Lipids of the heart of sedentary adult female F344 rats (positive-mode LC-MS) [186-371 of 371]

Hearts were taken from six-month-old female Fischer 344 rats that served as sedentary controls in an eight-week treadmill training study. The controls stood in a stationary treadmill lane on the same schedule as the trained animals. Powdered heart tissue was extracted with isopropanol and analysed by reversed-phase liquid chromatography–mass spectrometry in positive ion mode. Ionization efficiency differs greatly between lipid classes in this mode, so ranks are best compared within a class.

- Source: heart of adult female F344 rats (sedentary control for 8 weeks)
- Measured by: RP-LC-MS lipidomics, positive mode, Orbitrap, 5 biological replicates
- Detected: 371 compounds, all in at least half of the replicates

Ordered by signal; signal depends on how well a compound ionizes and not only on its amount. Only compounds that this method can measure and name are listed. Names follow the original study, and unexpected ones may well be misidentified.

186. SM 34:2;O2
187. CAR 4:0
188. PE 18:0_20:3
189. PC 42:5
190. Cer 18:1;O2/24:1
191. TG 54:1
192. PC O-40:6
193. CAR 14:1;O
194. TG 16:1_18:2_18:2
195. PC 42:9
196. PE 20:4_22:4
197. DG 18:0_18:2
198. PE O-36:4
199. CAR 20:1
200. PE 44:10
201. TG 56:2
202. DG 16:0_18:2
203. TG 54:7
204. CAR 18:3
205. PC 32:2
206. CAR 14:2
207. PC O-37:5
208. TG 53:3
209. DG 18:1_18:2
210. PC 37:0
211. TG 58:4
212. TG 58:3
213. DG 18:1_20:4
214. NAE 15:0
215. PE 42:10
216. Cer 18:2;O2/22:0
217. TG 53:2
218. PA 34:1
219. PC 42:8
220. PC 37:1
221. CAR 10:0
222. TG 18:0_18:0_22:6
223. TG 14:0_16:0_16:0 or TG 12:0_16:0_18:0
224. DG 16:0_16:0
225. SM 43:1;O2
226. DG 16:0_20:4
227. CAR 6:0
228. LPC 22:6
229. PS 38:3
230. Cer 42:3;O2
231. DG 16:0_18:0
232. TG 51:3
233. PC 37:3
234. Cer 18:2;O2/23:0
235. TG 58:2
236. PS 18:1_18:1
237. DG 18:2_18:2
238. PC O-34:0
239. PE O-18:1/18:1
240. NAE 22:0
241. PG 18:0_20:4
242. TG 18:2_18:2_18:3
243. TG 53:4
244. SM 44:1;O2
245. TG 58:11
246. TG 58:5
247. LPE 18:0
248. CAR 5:0
249. CAR 20:2
250. SM 44:2;O2
251. TG 52:6
252. PC 36:6
253. CAR 12:1
254. PE O-18:2/22:4
255. CAR 8:0
256. PC 35:3
257. PI 16:0_20:4
258. SM 43:2;O2
259. TG 60:4
260. PI 18:0_22:5
261. SM 33:1;O2
262. PC 44:5
263. TG 60:3
264. TG 15:0_16:0_18:0 or TG 16:0_16:0_17:1 or TG 16:0_16:1_17:0
265. TG 48:3
266. LPC 17:0
267. PE O-40:4
268. TG 12:0_16:0_18:1 or TG 10:0_18:0_18:1 or TG 14:0_16:0_16:1
269. Cer 18:1;O2/25:0
270. PI 18:0_22:6
271. TG 56:1
272. CAR 16:2;OH
273. DG 18:0_22:6
274. CAR 14:2;OH
275. TG 49:2
276. LPC 19:0
277. TG 46:2
278. PC 42:4
279. PC 40:2
280. TG 50:5
281. CAR 16:3
282. TG 16:1_16:1_18:2
283. Arginine
284. DG 18:0_18:1
285. DG 18:1_18:1
286. TG 55:3
287. CAR 12:0;OH
288. PI 36:3
289. PC 44:12
290. PC 35:0
291. Cer 18:1;O2/21:0
292. PE O-18:1_16:0
293. SM 44:3;O2
294. DG 18:1_22:6
295. PE O-38:4
296. PC 44:10
297. PC 41:7
298. Adenosine
299. PC 40:1
300. Cer 18:1;O2/26:1
301. PC 38:0
302. PE O-18:2_22:5
303. CAR 15:0
304. TG 16:0_16:0_17:0 or TG 15:0_16:0_18:0 or TG 14:0_16:0_19:0
305. TG 51:4
306. CAR 10:0;O
307. CAR 24:1
308. PC O-30:0
309. Cer 18:1;O2/26:0
310. PE O-18:1/24:5
311. CE 22:6
312. CAR 22:4
313. LPE 16:0
314. TG 48:4
315. TG 38:2
316. DG 18:0_22:4
317. TG 12:0_18:2_18:2
318. TG 55:5
319. LPC 24:0
320. SM 34:1;O3
321. PC 42:3
322. LPC 20:1
323. PC O-33:0
324. Cer 18:1;O2/16:0
325. PC O-36:2
326. PC 40:0
327. CAR 24:0
328. TG 54:8
329. TG 10:0_18:1_18:2 or TG 12:0_16:1_18:2
330. PE 36:5
331. DG 16:0_22:4
332. LPC 20:0
333. PC 44:4
334. TG 57:4
335. TG 58:1
336. TG 17:1_18:2_18:2
337. CAR 13:0
338. HexCer 18:1;O2/22:0
339. TG 55:4
340. PE O-34:1
341. TG 4:0_16:0_18:1
342. TG 55:1
343. TG 10:0_16:1_18:1
344. LPC 22:5
345. TG 57:2
346. LPC 22:0
347. SM 32:1;O2
348. TG 51:0
349. PC 39:1
350. PC 17:0_18:1
351. TG 57:3
352. DG 18:2_20:1
353. TG 44:3
354. TG 18:2_18:3_20:5
355. CE 18:2
356. PC 42:2
357. PE O-18:1/20:1
358. LPC 16:1
359. PC O-36:1
360. TG 4:0_18:1_18:2
361. CAR 26:1
362. TG 49:3
363. Cer 18:0;O2/24:0
364. CAR 19:0
365. SM 42:0;O2
366. DG 18:2_20:4
367. PS 44:10
368. TG 36:1
369. PG 36:4
370. TG 18:2_18:2_18:2
371. SM 38:4;O2